Protein content of Campylobacter jejuni NCTC 11168 cells grown in Mueller-Hinton broth with and without deoxycholate (1 to 325 of 1301)

Campylobacter jejuni, a leading cause of food-borne gastroenteritis, was grown under microaerophilic conditions in Mueller-Hinton broth, either plain or with 0.1% sodium deoxycholate. Deoxycholate is a bile salt that the bacterium meets in the host gut. Whole cells were harvested in late exponential phase and digested, and the peptides were labelled with isobaric tags. This page pools both growth conditions into a single whole-cell inventory.

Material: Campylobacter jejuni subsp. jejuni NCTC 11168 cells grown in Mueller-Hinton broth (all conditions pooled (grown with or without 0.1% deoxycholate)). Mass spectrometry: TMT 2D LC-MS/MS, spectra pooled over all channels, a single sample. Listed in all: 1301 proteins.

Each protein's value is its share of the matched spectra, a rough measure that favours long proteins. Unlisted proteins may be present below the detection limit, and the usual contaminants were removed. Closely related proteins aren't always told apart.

1. groEL (Chaperonin GroEL); 1.3%
2. flaA (Flagellin A); 1.1%
3. tuf (Elongation factor Tu); 1.1%
4. porA (Major outer membrane protein); 1.1%
5. rpoC (DNA-directed RNA polymerase subunit beta'); 1%
6. rpoB (DNA-directed RNA polymerase subunit beta); 0.99%
7. frdA (Fumarate reductase flavoprotein subunit); 0.78%
8. Cj1476c (Pyruvate-flavodoxin oxidoreductase); 0.73%
9. Cj1564 (Putative methyl-accepting chemotaxis signal transduction protein); 0.69%
10. napA (Periplasmic nitrate reductase); 0.69%
11. icd (Isocitrate dehydrogenase); 0.68%
12. acnB (Aconitate hydratase 2); 0.61%
13. cheA (Chemotaxis histidine kinase); 0.6%
14. Cj0358 (Putative cytochrome C551 peroxidase); 0.59%
15. tig (Trigger factor); 0.58%
16. Cj0264c (Molybdopterin containing oxidoreductase); 0.58%
17. rplB (Large ribosomal subunit protein uL2); 0.5%
18. fusA (Elongation factor G); 0.5%
19. putA (Putative proline dehydrogenase/delta-1-pyrroline-5-carboxylate dehydrogenase); 0.45%
20. rpsA (30S ribosomal protein S1); 0.45%
21. cbf2 (Putative peptidyl-prolyl cis-trans isomerase Cbf2); 0.44%
22. aspA (Aspartate ammonia-lyase); 0.43%
23. sucC (Succinate--CoA ligase [ADP-forming] subunit beta); 0.42%
24. hydB (Ni/Fe-hydrogenase large subunit); 0.42%
25. ahpC (Alkyl hydroperoxide reductase); 0.42%
26. rplA (Large ribosomal subunit protein uL1); 0.41%
27. sucD (Succinyl-CoA ligase); 0.4%
28. fldA (Flavodoxin); 0.38%
29. Cj1506c (Putative MCP-type signal transduction protein); 0.38%
30. dnaK (Chaperone protein DnaK); 0.38%
31. rrc (Non-haem iron protein); 0.37%
32. rpsD (Small ribosomal subunit protein uS4); 0.37%
33. Cj0420 (Putative periplasmic protein); 0.36%
34. secA (Protein translocase subunit SecA); 0.36%
35. infB (Translation initiation factor IF-2); 0.35%
36. rpsC (Small ribosomal subunit protein uS3); 0.34%
37. Cj1420c (Putative methyltransferase); 0.34%
38. tpx (Thiol peroxidase); 0.34%
39. atpA (ATP synthase subunit alpha); 0.34%
40. Cj0998c (Putative periplasmic protein); 0.34%
41. htpG (Chaperone protein HtpG); 0.33%
42. rplC (Large ribosomal subunit protein uL3); 0.33%
43. dps (DNA protection during starvation protein); 0.33%
44. Cj0415 (Putative GMC oxidoreductase subunit); 0.33%
45. hup (DNA-binding protein HU); 0.33%
46. cfbpA (Putative iron-uptake ABC transport system,periplasmic iron-binding protein); 0.33%
47. Cj1110c (Putative MCP-type signal transduction protein); 0.32%
48. tsf (Elongation factor Ts); 0.32%
49. gltA (Citrate synthase); 0.32%
50. peb1A (Major cell-binding factor); 0.31%
51. p19 (Periplasmic protein p19); 0.31%
52. atpD (ATP synthase subunit beta); 0.3%
53. htrA (Serine protease (Protease DO)); 0.3%
54. alaS (Alanine--tRNA ligase); 0.3%
55. oorA (OORA subunit of 2-oxoglutarate:acceptor oxidoreductase); 0.3%
56. cadF (Outer membrane fibronectin-binding protein); 0.3%
57. cetA (Bipartate energy taxis response protein cetA); 0.29%
58. clpB (Chaperone protein ClpB); 0.29%
59. petC (Putative ubiquinol-cytochrome C reductase cytochrome C subunit); 0.29%
60. fdhA (Putative formate dehydrogenase large subunit (Selenocysteine containing)); 0.29%
61. Cj0448c (Putative MCP-type signal transduction protein); 0.28%
62. aspS (Aspartate--tRNA(Asp/Asn) ligase); 0.27%
63. rpsB (Small ribosomal subunit protein uS2); 0.27%
64. cjaA (Putative amino-acid transporter periplasmic solute-binding protein); 0.27%
65. carB (Carbamoyl phosphate synthase large chain); 0.27%
66. rplD (Large ribosomal subunit protein uL4); 0.27%
67. topA (DNA topoisomerase 1); 0.27%
68. rplL (Large ribosomal subunit protein bL12); 0.26%
69. guaB (Inosine-5'-monophosphate dehydrogenase); 0.26%
70. ilvC (Ketol-acid reductoisomerase (NADP(+))); 0.26%
71. pycB (Putative pyruvate carboxylase B subunit); 0.26%
72. mqo (Probable malate:quinone oxidoreductase); 0.26%
73. Cj0074c (Putative iron-sulfur protein); 0.25%
74. Cj1324 (N-acetyl sugar amidotransferase); 0.25%
75. fumC (Fumarate hydratase class II); 0.25%
76. trxB (Thioredoxin reductase); 0.25%
77. pyk (Pyruvate kinase); 0.25%
78. cheV (Chemotaxis protein); 0.25%
79. metK (S-adenosylmethionine synthetase); 0.25%
80. pta (Putative phosphate acetyltransferase); 0.25%
81. ftsH (ATP-dependent zinc metalloprotease FtsH); 0.24%
82. rplM (50S ribosomal protein L13); 0.24%
83. rpoA (DNA-directed RNA polymerase subunit alpha); 0.24%
84. hslU (ATP-dependent protease ATPase subunit HslU); 0.24%
85. pckA (Phosphoenolpyruvate carboxykinase (ATP)); 0.24%
86. Cj1219c (Putative periplasmic protein); 0.23%
87. flaB (Flagellin B); 0.23%
88. pal (Peptidoglycan associated lipoprotein (Omp18)); 0.23%
89. frdB (Fumarate reductase iron-sulfur protein); 0.23%
90. oorB (OORB subunit of 2-oxoglutarate:acceptor oxidoreductase); 0.23%
91. lon (Lon protease); 0.23%
92. gyrA (DNA gyrase subunit A); 0.22%
93. ackA (Acetate kinase); 0.22%
94. Cj1710c (Putative metallo-beta-lactamase family protein); 0.22%
95. gltX2 (Glutamate--tRNA ligase 2); 0.22%
96. pnp (Polyribonucleotide nucleotidyltransferase); 0.22%
97. flgE2 (Flagellar hook subunit protein); 0.22%
98. Cj0355c (Two-component regulator); 0.22%
99. Cj1438c (Putative sugar transferase); 0.21%
100. Cj1287c (Malate oxidoreductase); 0.21%
101. Cj0239c (Nitrogen fixation protein nifU); 0.21%
102. pyrG (CTP synthase); 0.21%
103. Cj1153 (Putative periplasmic cytochrome C); 0.2%
104. rplN (Large ribosomal subunit protein uL14); 0.2%
105. nuoG (Putative NADH dehydrogenase I chain G); 0.2%
106. rpoD (RNA polymerase sigma factor); 0.2%
107. accC (Biotin carboxylase); 0.2%
108. thiC (Phosphomethylpyrimidine synthase); 0.2%
109. pycA (Pyruvate carboxylase A subunit); 0.2%
110. argG (Argininosuccinate synthase); 0.2%
111. rpsI (Small ribosomal subunit protein uS9); 0.2%
112. rplV (Large ribosomal subunit protein uL22); 0.2%
113. Cj0129c (Outer membrane protein); 0.2%
114. Cj0706 (C4-type zinc ribbon domain-containing protein); 0.2%
115. Cj0559 (Putative pyridine nucleotide-disulphide oxidoreductase); 0.2%
116. glyA (Serine hydroxymethyltransferase); 0.2%
117. rny (Ribonuclease Y); 0.19%
118. gyrB (DNA gyrase subunit B); 0.19%
119. nrfA (Putative periplasmic cytochrome C); 0.19%
120. rplE (Large ribosomal subunit protein uL5); 0.19%
121. Cj0144 (Putative methyl-accepting chemotaxis signal transduction protein); 0.19%
122. cheW (Chemotaxis protein); 0.19%
123. dsbI (Disulphide bond formation protein); 0.19%
124. rplY (Large ribosomal subunit protein bL25); 0.19%
125. Cj0069 (DUF6815 domain-containing protein); 0.19%
126. typA (GTP-binding protein TypA homolog); 0.18%
127. uvrA (Excinuclease ABC subunit A); 0.18%
128. Cj0694 (Putative periplasmic protein); 0.18%
129. ileS (Isoleucine--tRNA ligase); 0.18%
130. aspB (Aspartate aminotransferase); 0.18%
131. mrp (Putative ATP/GTP-binding protein (Mrp protein homolog)); 0.18%
132. valS (Valine--tRNA ligase); 0.18%
133. recA (Protein RecA); 0.18%
134. rpsG (Small ribosomal subunit protein uS7); 0.18%
135. Cj0268c (Putative transmembrane protein); 0.18%
136. rpsE (Small ribosomal subunit protein uS5); 0.18%
137. serS (Serine--tRNA ligase); 0.17%
138. sdhA (Succinate dehydrogenase flavoprotein subunit); 0.17%
139. glyS (Glycyl-tRNA synthetase beta chain); 0.17%
140. serA (D-3-phosphoglycerate dehydrogenase); 0.17%
141. thrS (Threonine--tRNA ligase); 0.17%
142. acsA (Acetyl-coenzyme A synthetase); 0.17%
143. rplF (Large ribosomal subunit protein uL6); 0.17%
144. Cj0511 (Putative secreted protease); 0.17%
145. proS (Proline--tRNA ligase); 0.17%
146. rpsJ (Small ribosomal subunit protein uS10); 0.17%
147. Cj0139 (Putative endonuclease); 0.17%
148. mreB (Homolog of E. coli rod shape-determining protein); 0.17%
149. rplU (Large ribosomal subunit protein bL21); 0.17%
150. glmS (Glutamine--fructose-6-phosphate aminotransferase [isomerizing]); 0.17%
151. sdaA (L-serine dehydratase); 0.16%
152. gltB (Glutamate synthase (NADPH) large subunit); 0.16%
153. pheT (Phenylalanine--tRNA ligase beta subunit); 0.16%
154. Cj1516 (Putative periplasmic oxidoreductase); 0.16%
155. pepA (Probable cytosol aminopeptidase); 0.16%
156. rpsK (Small ribosomal subunit protein uS11); 0.16%
157. gapA (Glyceraldehyde 3-phosphate dehydrogenase); 0.16%
158. cjeI (Restriction modification enzyme); 0.16%
159. Cj1013c (Putative cytochrome C biogenesis protein); 0.16%
160. glmM (Phosphoglucosamine mutase); 0.16%
161. rplJ (Large ribosomal subunit protein uL10); 0.16%
162. tyrS (Tyrosine--tRNA ligase); 0.16%
163. kpsD (Capsule polysaccharide export system periplasmic protein); 0.16%
164. rpsM (Small ribosomal subunit protein uS13); 0.16%
165. rp10 (50S ribosomal protein L15); 0.16%
166. cas9 (CRISPR-associated endonuclease Cas9); 0.16%
167. eno (Enolase); 0.15%
168. rho (Transcription termination factor Rho); 0.15%
169. petA (Ubiquinol-cytochrome c reductase iron-sulfur subunit); 0.15%
170. pgk (Phosphoglycerate kinase); 0.15%
171. Cj0776c (Putative periplasmic protein); 0.15%
172. rpsR (Small ribosomal subunit protein bS18); 0.15%
173. purC (Phosphoribosylaminoimidazole-succinocarboxamide synthase); 0.15%
174. tolB (Tol-Pal system protein TolB); 0.15%
175. Cj0262c (Putative methyl-accepting chemotaxis signal transduction protein); 0.15%
176. rplK (Large ribosomal subunit protein uL11); 0.15%
177. nrdA (Ribonucleoside-diphosphate reductase); 0.15%
178. Cj0019c (Putative MCP-domain signal transduction protein); 0.14%
179. flhF (Flagellar biosynthesis protein FlhF); 0.14%
180. Cj1432c (Putative sugar transferase); 0.14%
181. rpsS (Small ribosomal subunit protein uS19); 0.14%
182. ftsK (DNA translocase FtsK); 0.14%
183. purA (Adenylosuccinate synthetase); 0.14%
184. ffh (Signal recognition particle protein); 0.14%
185. tkt (Transketolase); 0.14%
186. katA (Catalase); 0.14%
187. Cj0073c (LUD domain-containing protein); 0.14%
188. fba (Fructose-bisphosphate aldolase); 0.14%
189. rplP (Large ribosomal subunit protein uL16); 0.14%
190. cetB (Bipartate energy taxis response protein cetB); 0.14%
191. amiA (N-acetylmuramoyl-L-alanine amidase); 0.14%
192. hydA (Ni/Fe-hydrogenase small chain); 0.14%
193. peb1C (Probable ABC transporter ATP-binding protein PEB1C); 0.14%
194. peb2 (Major antigenic peptide PEB2); 0.14%
195. dnaN (DNA polymerase III subunit beta); 0.14%
196. nusA (Transcription termination factor); 0.14%
197. ccoO (Cb-type cytochrome C oxidase subunit II); 0.13%
198. groES (Co-chaperonin GroES); 0.13%
199. racR (Two-component regulator); 0.13%
200. prs (Ribose-phosphate pyrophosphokinase); 0.13%
201. polA (DNA polymerase); 0.13%
202. iscS (Cysteine desulfurase (NifS protein homolog)); 0.13%
203. gatB (Aspartyl/glutamyl-tRNA(Asn/Gln) amidotransferase subunit B); 0.13%
204. rplS (Large ribosomal subunit protein bL19); 0.13%
205. guaA (GMP synthase [glutamine-hydrolyzing]); 0.13%
206. Cj1279c (Putative fibronectin domain-containing lipoprotein); 0.13%
207. pseB (UDP-N-acetylglucosamine 4,6-dehydratase (inverting)); 0.13%
208. cmeA (Periplasmic fusion protein CmeA (Multidrug efflux system CmeABC)); 0.13%
209. Cj0131 (Putative peptidase M23 family protein); 0.13%
210. lysC (Aspartokinase); 0.13%
211. Cj1418c (L-glutamine kinase); 0.13%
212. cfrA (Ferric enterobactin uptake receptor); 0.13%
213. ppk (Polyphosphate kinase); 0.13%
214. atpG (ATP synthase gamma chain); 0.13%
215. rpsL (Small ribosomal subunit protein uS12); 0.13%
216. secD (Protein translocase subunit SecD); 0.13%
217. Cj0715 (5-hydroxyisourate hydrolase); 0.13%
218. Cj1026c (Putative lipoprotein); 0.13%
219. pbpA (Penicillin-binding protein); 0.13%
220. peb3 (Major antigenic peptide PEB3); 0.13%
221. Cj1427c (GDP-D-glycero-alpha-D-manno-heptose dehydrogenase); 0.13%
222. rplT (Large ribosomal subunit protein bL20); 0.13%
223. glmU (Bifunctional protein GlmU); 0.13%
224. lysS (Lysine--tRNA ligase); 0.13%
225. rpsQ (Small ribosomal subunit protein uS17); 0.12%
226. Cj0604 (Putative polyphosphate kinase); 0.12%
227. dnaE (DNA polymerase III subunit alpha); 0.12%
228. tal (Transaldolase); 0.12%
229. panB (3-methyl-2-oxobutanoate hydroxymethyltransferase); 0.12%
230. fcl (GDP-L-fucose synthetase); 0.12%
231. Cj0034c (Putative periplasmic protein); 0.12%
232. Cj1613c (Putative pyridoxamine 5'-phosphate oxidase); 0.12%
233. Cj0983 (Uncharacterized lipoprotein Cj0983); 0.12%
234. asd (Aspartate-semialdehyde dehydrogenase); 0.12%
235. livJ (Branched-chain amino-acid ABC transport system periplasmic binding protein); 0.12%
236. Cj0414 (Putative oxidoreductase subunit); 0.12%
237. Cj0114 (Putative periplasmic protein); 0.12%
238. adk (Adenylate kinase); 0.12%
239. Cj1270c (Putative 2-nitropropane dioxygenase,oxidoreductase protein); 0.12%
240. Cj0906c (Putative periplasmic protein); 0.12%
241. hisG (ATP phosphoribosyltransferase); 0.12%
242. rpsH (Small ribosomal subunit protein uS8); 0.12%
243. gatA (Glutamyl-tRNA(Gln) amidotransferase subunit A); 0.12%
244. gne (UDP-GlcNAc/Glc 4-epimerase); 0.12%
245. cbrR (Two-component response regulator); 0.12%
246. rplX (Large ribosomal subunit protein uL24); 0.12%
247. ppa (Inorganic pyrophosphatase); 0.11%
248. Cj1380 (Putative periplasmic protein); 0.11%
249. clpX (ATP-dependent Clp protease ATP-binding subunit ClpX); 0.11%
250. ndk (Nucleoside diphosphate kinase); 0.11%
251. fabG (3-oxoacyl-[acyl-carrier protein] reductase); 0.11%
252. tupA (Tungstate-binding protein TupA); 0.11%
253. thrC (Threonine synthase. Functional classification-Amino acid biosynthesis-Aspartate family); 0.11%
254. Cj0037c (Putative cytochrome C); 0.11%
255. Cj1365c (Putative secreted serine protease); 0.11%
256. Cj0598 (Putative membrane protein); 0.11%
257. Cj0092 (Putative periplasmic protein); 0.11%
258. Cj1658 (Putative iron permease); 0.11%
259. cmeB (Inner membrane efflux transporter CmeB (Multidrug efflux system CmeABC)); 0.11%
260. leuS (Leucine--tRNA ligase); 0.11%
261. clpA (ATP-dependent Clp protease ATP-binding subunit); 0.11%
262. dapA (4-hydroxy-tetrahydrodipicolinate synthase); 0.11%
263. ilvE (Branched-chain amino acid aminotransferase); 0.11%
264. Cj0093 (Putative periplasmic protein); 0.11%
265. Cj0716 (Putative phospho-2-dehydro-3-deoxyheptonate aldolase); 0.11%
266. purH (Bifunctional purine biosynthesis protein PurH); 0.11%
267. kfiD (UDP-glucose 6-dehydrogenase); 0.11%
268. Cj0373 (Putative D-2-hydroxyacid dehydrogenase); 0.11%
269. cheY (Chemotaxis protein CheY homolog); 0.11%
270. hemL (Glutamate-1-semialdehyde 2,1-aminomutase); 0.11%
271. rplI (Large ribosomal subunit protein bL9); 0.11%
272. hisJ (Probable histidine-binding protein); 0.11%
273. omp50 (50 kDa outer membrane protein); 0.11%
274. glnA (Glutamine synthetase); 0.11%
275. pseA (Pseudaminic acid biosynthesis PseA protein); 0.11%
276. Cj1621 (Putative periplasmic protein); 0.11%
277. nuoC (NADH-quinone oxidoreductase); 0.11%
278. mapA (Outer membrane lipoprotein MapA); 0.11%
279. rplR (Large ribosomal subunit protein uL18); 0.11%
280. Cj0036 (DUF2130 domain-containing protein); 0.1%
281. pseE (PseE protein); 0.1%
282. rplQ (Large ribosomal subunit protein bL17); 0.1%
283. gpmI (2,3-bisphosphoglycerate-independent phosphoglycerate mutase); 0.1%
284. fdhB (Putative formate dehydrogenase iron-sulfur subunit); 0.1%
285. dapD (2,3,4,5-tetrahydropyridine-2,6-dicarboxylate N-succinyltransferase); 0.1%
286. ftn (Bacterial non-heme ferritin); 0.1%
287. hldE (Bifunctional protein HldE); 0.1%
288. Cj0980 (Putative peptidase); 0.1%
289. cmeF (Integral membrane component of efflux system (Multidrug efflux system CmeDEF)); 0.1%
290. ftsA (Cell division protein ftsA); 0.1%
291. rpsU (Small ribosomal subunit protein bS21); 0.1%
292. trxA (Thioredoxin); 0.1%
293. Cj0150c (Aminotransferase); 0.099%
294. cmeC (Outer membrane channel protein CmeC (Multidrug efflux system CmeABC)); 0.099%
295. fliF (Flagellar M-ring protein); 0.099%
296. rpmB (Large ribosomal subunit protein bL28); 0.099%
297. rplW (Large ribosomal subunit protein uL23); 0.099%
298. Cj0044c (Flagellar Assembly Protein A N-terminal region domain-containing protein); 0.099%
299. nuoI (NADH-quinone oxidoreductase subunit I); 0.098%
300. glf (UDP-galactopyranose mutase); 0.098%
301. Cj1368 (Putative radical SAM domain protein); 0.098%
302. purL (Phosphoribosylformylglycinamidine synthase subunit PurL); 0.097%
303. legI (N,N'-diacetyllegionaminic acid synthase); 0.097%
304. purB (Adenylosuccinate lyase); 0.096%
305. oorC (OORC subunit of 2-oxoglutarate:acceptor oxidoreductase); 0.096%
306. yidC (Membrane protein insertase YidC); 0.096%
307. hemB (Delta-aminolevulinic acid dehydratase); 0.096%
308. ftsZ (Cell division protein ftsZ); 0.096%
309. cbpA (Putative curved-DNA binding protein); 0.096%
310. Cj1507c (Putative regulatory protein); 0.096%
311. thyX (Flavin-dependent thymidylate synthase); 0.095%
312. Cj0833c (Putative oxidoreductase); 0.094%
313. Cj1005c (Putative membrane bound ATPase); 0.094%
314. purD (Phosphoribosylamine--glycine ligase); 0.093%
315. Cj0265c (Putative cytochrome C-type haem-binding periplasmic protein); 0.093%
316. efp (Elongation factor P); 0.093%
317. hisD (Histidinol dehydrogenase); 0.093%
318. chuD (Putative haemin uptake system periplasmic haemin-binding protein); 0.093%
319. clpP (ATP-dependent Clp protease proteolytic subunit); 0.093%
320. metG (Methionine--tRNA ligase); 0.093%
321. livK (Branched-chain amino-acid ABC transport system,periplasmic binding protein); 0.093%
322. murE (UDP-N-acetylmuramoyl-L-alanyl-D-glutamate--2,6-diaminopimelate ligase); 0.093%
323. Cj0089 (Putative lipoprotein); 0.09%
324. ribB (3,4-dihydroxy-2-butanone 4-phosphate synthase); 0.09%
325. ilvD (Dihydroxy-acid dehydratase); 0.09%

The most frequently detected proteins are ones expected to be abundant in C. jejuni: the chaperonin GroEL, flagellin A, elongation factor Tu and the major outer membrane protein PorA. Respiratory enzymes that suit this microaerophile's branched electron transport also rank high, including fumarate reductase, periplasmic nitrate reductase and Ni/Fe hydrogenase, along with TCA-cycle enzymes and several methyl-accepting chemotaxis receptors. Values come from spectrum counts, which favour large proteins such as the RNA polymerase beta and beta' subunits.